## Mtcl3 (MTCL family member 3), Rattus norvegicus [D4A0A1]

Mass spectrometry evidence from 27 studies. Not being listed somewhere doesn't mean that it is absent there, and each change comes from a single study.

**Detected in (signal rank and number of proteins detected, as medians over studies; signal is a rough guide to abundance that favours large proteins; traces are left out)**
- INS-1E cells  rank 520 of 10000 (1 study)
- medial prefrontal cortex  rank 670 of 4500 (1 study)
- spinal cord  rank 940 of 6700 (2 studies, 920 to 970)
- nucleus accumbens  rank 980 of 5900 (2 studies, 710 to 1200)
- frontal cortex  rank 1100 of 6700 (1 study)
- cortical neurons  rank 930 of 4700 (1 study)
- medial amygdala  rank 1100 of 4500 (1 study)
- neocortex  rank 950 of 3300 (1 study)
- cerebellum molecular layer  rank 1200 of 5100 (1 study)
- hippocampus  rank 1200 of 4800 (7 studies, 380 to 2100)
- cerebellar white matter  rank 1200 of 4900 (1 study)
- cerebral cortex  rank 1300 of 3900 (1 study)
- cultured neuronal cells  rank 1700 of 6300 (1 study)
- trigeminal ganglion  rank 2100 of 4800 (1 study)
- PC12 cells  rank 2400 of 3900 (1 study)
- brain  rank 2500 of 3900 (3 studies, 1200 to 2800)
- INS-1 cells  rank 3300 of 5000 (1 study)

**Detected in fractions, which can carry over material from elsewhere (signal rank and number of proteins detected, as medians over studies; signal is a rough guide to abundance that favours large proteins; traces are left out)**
- INS-1E cells, membranes  rank 320 of 9300 (1 study)
- INS-1E cells, nucleus  rank 660 of 9300 (1 study)
- hippocampus, synaptoneurosomes  rank 520 of 3800 (1 study)
- INS-1E cells, cytoplasm  rank 720 of 6800 (1 study)
- frontal cortex, synaptosomes  rank 910 of 6700 (1 study)
- hippocampus, synaptosomes  rank 640 of 2100 (1 study)
- striatum, membranes  rank 680 of 2400 (1 study)
- brain, synaptic vesicles  rank 800 of 3200 (1 study)